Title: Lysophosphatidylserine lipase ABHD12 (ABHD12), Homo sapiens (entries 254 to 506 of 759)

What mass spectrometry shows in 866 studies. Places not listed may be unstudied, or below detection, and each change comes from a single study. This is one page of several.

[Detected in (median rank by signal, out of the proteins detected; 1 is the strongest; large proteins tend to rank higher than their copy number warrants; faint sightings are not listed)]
- pancreatic duct-like organoids	rank 2300 of 5200 (2 studies, 1600 to 2900)
- cerebellum	rank 1900 of 3700 (5 studies, 1500 to 2500)
- hippocampus	rank 2000 of 4200 (3 studies, 990 to 2800)
- occipital artery	rank 2000 of 4200 (1 study)
- cardiac organoids	rank 2300 of 5200 (2 studies, 2200 to 2400)
- colorectal tumor	rank 2500 of 6100 (3 studies, 970 to 2500)
- ReN-derived astrocytes	rank 1500 of 2300 (1 study)
- HK-2 cells	rank 2200 of 4600 (2 studies, 1400 to 2900)
- RD cells	rank 2800 of 7700 (2 studies, 2400 to 3200)
- myospheres	rank 1600 of 2500 (1 study)
- mature monocyte-derived dendritic cells	rank 2000 of 3800 (1 study)
- blood neutrophils	rank 2000 of 3900 (2 studies, 750 to 3200)
- MDA-MB-468 cells	rank 2600 of 6700 (3 studies, 2300 to 3400)
- keratinocytes	rank 2000 of 4000 (2 studies, 1500 to 2600)
- iPSC-derived neural cells	rank 2900 of 8300 (1 study)
- medulloblastoma	rank 2800 of 7700 (2 studies, 2300 to 3300)
- peripheral blood leukemia cells	rank 2400 of 5600 (3 studies, 2000 to 2400)
- HT-1080 cells	rank 2600 of 6600 (4 studies, 2200 to 3400)
- WI-38 cells	rank 1600 of 2500 (1 study)
- DKFZ-BT40 cells	rank 2400 of 5600 (1 study)
- jejunal enteroids	rank 2600 of 6700 (1 study)
- KM12C cells	rank 2600 of 6800 (1 study)
- Burkitt lymphoma tumor	rank 2200 of 4900 (1 study)
- pancreatic stroma	rank 2400 of 5300 (1 study)
- stem cell-derived islets	rank 2200 of 4700 (1 study)
- HPAC cells	rank 2500 of 6100 (1 study)
- OCI-AML3 cells	rank 2300 of 5200 (2 studies, 1300 to 3400)
- HFF-1 cells (Homo sapiens with Monkeypox virus)	rank 1800 of 3000 (1 study)
- PNT1A cells	rank 2400 of 5300 (1 study)
- iPSC-derived neuronal cells	rank 2800 of 7600 (1 study)
- ovarian tumor	rank 2800 of 7300 (3 studies, 2700 to 2900)
- SW480 cells	rank 2800 of 7400 (6 studies, 1700 to 3500)
- U2OS cells	rank 2700 of 6700 (11 studies, middle half 2500 to 3000)
- TIG-3 cells	rank 2700 of 6700 (1 study)
- prostate cancer cells	rank 2800 of 7100 (3 studies, 920 to 3500)
- embryonic stem cells	rank 3000 of 8100 (4 studies, 1900 to 4900)
- SH-SY5Y cells	rank 2900 of 8000 (10 studies, middle half 2400 to 3300)
- brainstem	rank 2100 of 4000 (1 study)
- lung	rank 2500 of 5800 (5 studies, 2300 to 3900)
- olfactory neuroepithelial cells	rank 1800 of 2900 (1 study)
- BT12 cells	rank 1600 of 2400 (1 study)
- teratoma	rank 1900 of 3400 (1 study)
- leukemic stem/progenitor cells	rank 3000 of 7800 (1 study)
- H441 cells	rank 2900 of 7700 (2 studies, 2300 to 3600)
- cholangiocytes	rank 2900 of 7500 (1 study)
- pluripotent stem cells	rank 2500 of 5600 (1 study)
- HK-2 cells (Homo sapiens with Severe acute respiratory syndrome coronavirus 2)	rank 2200 of 4300 (1 study)
- MM.1S cells	rank 2500 of 5600 (8 studies, middle half 2100 to 2800)
- EOL-1 cells	rank 2600 of 5900 (1 study)
- K029A cells	rank 2700 of 6600 (1 study)
- U937 cells	rank 2600 of 5800 (5 studies, 1800 to 3900)
- lung adenocarcinoma cells	rank 2800 of 7100 (2 studies, 2500 to 3200)
- OCI cells	rank 1800 of 2900 (1 study)
- SKM-1 cells	rank 2600 of 6000 (1 study)
- ventricular zone	rank 1700 of 2600 (1 study)
- RT-112 cells	rank 1700 of 2600 (1 study)
- PC-3 cells	rank 2800 of 6600 (8 studies, middle half 2500 to 3300)
- HSMM-C3 cells	rank 2200 of 4100 (1 study)
- OVSAHO cells	rank 2400 of 5000 (1 study)
- white matter	rank 2800 of 6900 (1 study)
- amniotic fluid cells	rank 1800 of 2700 (1 study)
- BT-549 cells	rank 2900 of 7000 (3 studies, 2300 to 3500)
- D283 Med cells	rank 3300 of 9600 (1 study)
- UPMD2 cells	rank 1900 of 3200 (1 study)
- 293T cells	rank 3000 of 7600 (1 study)
- 293T cells (Homo sapiens with Severe acute respiratory syndrome coronavirus 2)	rank 3000 of 7600 (1 study)
- KM12 cells	rank 2500 of 5500 (2 studies, 2300 to 2800)
- OCI-AML2 cells	rank 2500 of 5200 (2 studies, 1900 to 3100)
- CHME3 cells	rank 2100 of 3800 (1 study)
- fibroblasts	rank 2400 of 4700 (5 studies, 1500 to 3100)
- SK-N-BE(2)-C cells	rank 2400 of 4700 (1 study)
- SKOV3-IP1 cells	rank 2700 of 6300 (1 study)
- AC16 cells	rank 2800 of 6500 (2 studies, 2000 to 3500)
- HFFF2 cells	rank 2800 of 6700 (1 study)
- left ventricle	rank 2800 of 6700 (2 studies, 2300 to 3400)
- UPMM3 cells	rank 2000 of 3200 (1 study)
- blood platelets	rank 2200 of 4100 (1 study)
- trophoblast stem cells	rank 2500 of 5200 (2 studies, 1700 to 3400)
- Caco-2 cells (Homo sapiens with Severe acute respiratory syndrome coronavirus 2)	rank 2500 of 5100 (4 studies, 1900 to 3000)
- SQ20B cells	rank 2000 of 3200 (1 study)
- stratum corneum	rank 2100 of 3500 (1 study)
- LPS141 cells	rank 2800 of 6600 (1 study)
- MDA-MB-231 cells	rank 2600 of 5700 (21 studies, middle half 2000 to 2900)
- trophectoderm-like cells	rank 3200 of 8600 (1 study)
- HFFF2 cells (Homo sapiens with Human betaherpesvirus 5)	rank 2900 of 6800 (1 study)
- LN-229 cells	rank 1900 of 2900 (1 study)
- SW620 cells	rank 2900 of 6800 (3 studies, 2800 to 3400)
- cerebral organoids	rank 2800 of 6100 (6 studies, 1900 to 3700)
- acute myeloid leukemia cells	rank 2300 of 4300 (1 study)
- Hs 578T cells	rank 2700 of 5600 (2 studies, 1500 to 3800)
- WM239A cells	rank 3000 of 7200 (1 study)
- HFF-1 cells	rank 2400 of 4700 (4 studies, 1900 to 2700)
- endothelial colony forming cells	rank 3200 of 8300 (1 study)
- SUM159PT cells	rank 2600 of 5400 (2 studies, 2000 to 3200)
- HFFF-TERT fibroblasts (Homo sapiens with Vaccinia virus)	rank 3000 of 6900 (2 studies, 2600 to 3400)
- AsPC-1 cells	rank 2600 of 5300 (2 studies)
- C-28/I2 cells	rank 2200 of 3800 (1 study)
- mesenchymal stem cells	rank 2500 of 5100 (4 studies, 1600 to 3900)
- bronchial epithelial cells	rank 2600 of 5500 (1 study)
- SK-OV-3 cells	rank 2500 of 4900 (2 studies)
- occipital cortex	rank 2200 of 3800 (1 study)
- HFFF-TERT fibroblasts	rank 3000 of 6900 (2 studies, 2700 to 3300)
- melanoma	rank 3100 of 7300 (3 studies, 2500 to 3300)
- QBI-293 cells	rank 3000 of 7000 (1 study)
- olfactory bulb	rank 2100 of 3300 (1 study)
- Tig120 fibroblasts	rank 2100 of 3500 (1 study)
- HUVEC	rank 3100 of 7300 (4 studies, 2000 to 3400)
- neuroblastoma cells	rank 2200 of 3800 (1 study)
- neutrophils	rank 2200 of 3800 (2 studies, 1600 to 2800)
- skin	rank 2500 of 5000 (2 studies, 2500 to 2600)
- bronchoalveolar lavage fluid	rank 2500 of 4600 (1 study)
- hTERT RPE-1 cells	rank 3100 of 7100 (3 studies, 2600 to 3700)
- RKO cells	rank 3100 of 7100 (4 studies, 2300 to 3300)
- HPNE cells	rank 2600 of 4900 (1 study)
- KGN cells	rank 2300 of 4100 (3 studies, 1800 to 2800)
- 1321N1 cells	rank 3800 of 11000 (1 study)
- kidney	rank 2500 of 4500 (3 studies, 2400 to 4400)
- A549-ACE2 cells	rank 2800 of 5700 (3 studies, 2200 to 3600)
- fibroblasts (Homo sapiens with Murine respirovirus)	rank 3100 of 7300 (1 study)
- colon	rank 2400 of 4400 (3 studies, 1900 to 2900)
- WPMY-1 cells	rank 2000 of 3100 (1 study)
- iPSC-derived myoblasts	rank 2800 of 5700 (1 study)
- LM2 cells	rank 3200 of 7400 (1 study)
- mesangial cells	rank 3100 of 6800 (1 study)
- bronchial epithelial cells (Homo sapiens with Severe acute respiratory syndrome-related coronavirus)	rank 2700 of 5400 (1 study)
- DLD-1 cells	rank 3500 of 8900 (3 studies, 3400 to 4000)
- HEK293A cells	rank 2500 of 4400 (1 study)
- lung microvascular endothelial cells	rank 2500 of 4600 (1 study)
- brain microvascular endothelial cells	rank 2700 of 5100 (4 studies, 2500 to 4500)
- interventricular septum	rank 2700 of 5400 (1 study)
- A549-ACE2 cells (Homo sapiens with Severe acute respiratory syndrome coronavirus 2)	rank 2800 of 5700 (3 studies, 2100 to 3400)
- ileum	rank 2200 of 3500 (1 study)
- THP-1 cells (Homo sapiens with Semliki Forest virus)	rank 2600 of 4900 (1 study)
- Calu-3 cells	rank 3200 of 7400 (1 study)
- thoracic aorta	rank 3100 of 6800 (1 study)
- SK-HEP-1 cells	rank 2200 of 3600 (1 study)
- AML cells	rank 3000 of 6300 (2 studies, 2500 to 3500)
- SK-MEL-2 cells	rank 3000 of 6600 (1 study)
- SK-BR-3 cells	rank 2800 of 5700 (2 studies, 2600 to 3000)
- UM-UC-3 cells	rank 2400 of 4100 (2 studies, 1600 to 3300)
- pancreatic cancer cells	rank 3000 of 6300 (3 studies, 880 to 3400)
- skin fibroblasts	rank 2500 of 4500 (4 studies, 2200 to 2700)
- blastocyst	rank 2900 of 5800 (1 study)
- mobilized peripheral blood CD34+ cells	rank 3400 of 8300 (1 study)
- low-grade serous ovarian carcinoma cell lines	rank 2800 of 5500 (1 study)
- pancreatic stellate cells	rank 2500 of 4200 (1 study)
- high-grade glioma	rank 2600 of 4600 (1 study)
- peripheral blood leukocytes	rank 2400 of 4100 (1 study)
- CaOV3 cells	rank 2700 of 5000 (1 study)
- LS174T cells	rank 2900 of 6000 (1 study)
- glioblastoma tumor	rank 2100 of 3100 (1 study)
- metastatic pancreatic ductal adenocarcinoma tumor	rank 3200 of 7000 (1 study)
- Calu-3 cells (Homo sapiens with Severe acute respiratory syndrome coronavirus 2)	rank 3300 of 7400 (1 study)
- Ewing sarcoma cells	rank 3300 of 7300 (1 study)
- T cells	rank 2700 of 5100 (1 study)
- jejunal mucosa	rank 3100 of 6400 (1 study)
- articular chondrocytes	rank 3300 of 7200 (1 study)
- bronchial epithelial cells (Homo sapiens with Severe acute respiratory syndrome coronavirus 2)	rank 2800 of 5400 (1 study)
- HUVEC-CS cells	rank 3000 of 5900 (1 study)
- BT-20 cells	rank 3000 of 6000 (2 studies, 2400 to 3600)
- AML blasts	rank 3000 of 5800 (2 studies, 2300 to 3600)
- MIA PaCa-2 cells	rank 3000 of 6100 (7 studies, 2000 to 3900)
- 1BR3-hTERT cells	rank 3300 of 7400 (1 study)
- adrenal gland	rank 3200 of 6900 (2 studies, 2300 to 4200)
- Kasumi-1 cells	rank 2800 of 5200 (2 studies, 2600 to 3100)
- liver	rank 2800 of 5100 (9 studies, middle half 2600 to 3200)
- cardiac microtissue	rank 2300 of 3300 (1 study)
- KG-1 cells	rank 3100 of 6000 (1 study)
- breast	rank 3200 of 6600 (2 studies, 2600 to 3800)
- AGS cells	rank 2900 of 5300 (3 studies, 2500 to 3600)
- bone marrow mesenchymal stromal cells	rank 3000 of 5800 (1 study)
- KM12L4a cells	rank 3000 of 5600 (1 study)
- myotubes	rank 2800 of 4800 (1 study)
- CD4+ CAR-T cells	rank 2800 of 5100 (1 study)
- kidney tubules	rank 2800 of 5000 (1 study)
- ChiPS4 cells	rank 2500 of 3900 (1 study)
- NCI-H1650 cells	rank 2300 of 3300 (1 study)
- renal proximal tubular epithelial cells (Homo sapiens with BK polyomavirus)	rank 3500 of 7500 (1 study)
- CuFi-5 cells	rank 2400 of 3700 (1 study)
- telencephalic organoids	rank 3100 of 5900 (1 study)
- NBL-S cells	rank 2500 of 3900 (1 study)
- A2780 cells	rank 3200 of 6300 (2 studies, 2900 to 3500)
- OCI-AML5 cells	rank 3100 of 5900 (1 study)
- T-REx-293 cells	rank 3400 of 7100 (2 studies, 3200 to 3600)
- KG-1a cells	rank 3200 of 6000 (1 study)
- SW1990 cells	rank 3400 of 7000 (1 study)
- naive pluripotent stem cells	rank 2700 of 4300 (1 study)
- SK-MEL-239 cells	rank 2800 of 4700 (1 study)
- EBC-1 cells	rank 3500 of 7100 (1 study)
- oral squamous cell carcinoma	rank 2800 of 4600 (1 study)
- OVCAR-8 cells	rank 3300 of 6300 (2 studies, 2700 to 3900)
- pancreatic tumor	rank 3800 of 8200 (2 studies, 3400 to 4100)
- OKF6/TERT1 cells	rank 2700 of 4100 (1 study)
- SIG-M5 cells	rank 3200 of 5800 (1 study)
- renal proximal tubular epithelial cells	rank 3600 of 7500 (1 study)
- synovial fibroblasts	rank 3200 of 6000 (1 study)
- A1847 cells	rank 2800 of 4400 (1 study)
- differentiated neural progenitor cells	rank 3200 of 5900 (1 study)
- HFF cells infected with parasites (Toxoplasma gondii with Homo sapiens)	rank 2600 of 4000 (1 study)
- sperm	rank 3400 of 6800 (2 studies)
- testis	rank 3200 of 5700 (1 study)
- aortic valve	rank 2600 of 3800 (1 study)
- Panc 10.05 cells	rank 3100 of 5500 (1 study)
- kidney cortex	rank 3300 of 6200 (1 study)
- THP-1 macrophages (Homo sapiens with Vaccinia virus)	rank 3600 of 7200 (1 study)
- BT-474 cells	rank 3200 of 5600 (3 studies, 1600 to 3900)
- HFFF-TERT fibroblasts (Homo sapiens with human cytomegalovirus)	rank 3200 of 5800 (1 study)
- NCI-H1975 cells	rank 3800 of 7900 (1 study)
- NT2-D1 cells	rank 3000 of 4800 (1 study)
- colon mucosa	rank 3000 of 4900 (1 study)
- PANC-1 cells	rank 3600 of 7200 (4 studies, 3300 to 5000)
- PLB-985 cells	rank 3300 of 5900 (1 study)
- tumor pericytes	rank 3200 of 5600 (1 study)
- head and neck squamous cell carcinoma tumor	rank 4100 of 9200 (1 study)
- RC-K8 cells	rank 3800 of 7800 (1 study)
- MM6 cells	rank 3300 of 5900 (1 study)
- pelvis	rank 3200 of 5400 (1 study)
- Ishikawa cells	rank 3200 of 5400 (2 studies, 2700 to 3600)
- myocardium	rank 3400 of 6000 (1 study)
- pelvis bone marrow	rank 3200 of 5500 (1 study)
- ML-2 cells	rank 3300 of 5800 (1 study)
- MEG-01 cells	rank 3700 of 7300 (2 studies, 3400 to 4000)
- SNU-C5 cells (Homo sapiens with Escherichia coli)	rank 4200 of 9100 (1 study)
- HEK293 cells	rank 3700 of 7200 (22 studies, middle half 3100 to 4300)
- hepatocytes	rank 3100 of 5100 (1 study)
- KYSE-270 cells	rank 4000 of 8300 (1 study)
- KURAMOCHI cells	rank 3100 of 5100 (1 study)
- lentoid bodies	rank 4100 of 8700 (1 study)
- A431 cells	rank 3900 of 7900 (3 studies, 2100 to 5000)
- SK-N-BE(2) cells (Homo sapiens with Human alphaherpesvirus 3)	rank 3300 of 5600 (1 study)
- LGG275 astrocytoma cells	rank 3200 of 5300 (1 study)
- CD4+CCR6- T cells	rank 3100 of 5000 (1 study)
- MOLT-4 cells	rank 3300 of 5600 (2 studies, 3300 to 3400)
- HL-60 cells	rank 3400 of 5800 (2 studies, 2900 to 3900)
- peripheral blood mononuclear cells	rank 3500 of 6300 (3 studies, 2800 to 4000)
- SD-1 cells	rank 3400 of 5700 (1 study)
- iPSC-derived cardiomyocyte differentiation culture	rank 3000 of 4400 (1 study)
- MRC-5 cells	rank 3400 of 5900 (1 study)
- HEK293T cells	rank 3600 of 6300 (18 studies, middle half 3200 to 3800)
- midbrain organoids	rank 3500 of 6300 (1 study)
- ES-2 cells	rank 3100 of 4800 (1 study)
- MRC-5 cells (Homo sapiens with Simian adenovirus Y25 with Severe acute respiratory syndrome coronavirus 2)	rank 3500 of 5900 (1 study)
- CD34+ hematopoietic stem/progenitor cells	rank 3800 of 7000 (1 study)
- A375 cells	rank 3500 of 6000 (10 studies, middle half 3100 to 3600)
- BLM cells	rank 4000 of 7700 (1 study)
- RPE1 cells	rank 3200 of 5100 (2 studies, 2600 to 3900)
- AC16 cells (Homo sapiens with Severe acute respiratory syndrome coronavirus 2)	rank 3000 of 4400 (1 study)
- heart left ventricle	rank 3700 of 6800 (2 studies, 3700 to 3800)
- Mono-Mac-6 cells	rank 3500 of 6000 (1 study)
- SNU-C5 cells	rank 4100 of 8000 (1 study)
- MCF10A cells	rank 3900 of 7200 (5 studies, 630 to 4700)
- NCI-H1568 cells	rank 3900 of 7200 (1 study)
- MEL202 R625G-DEG cells	rank 4100 of 7900 (1 study)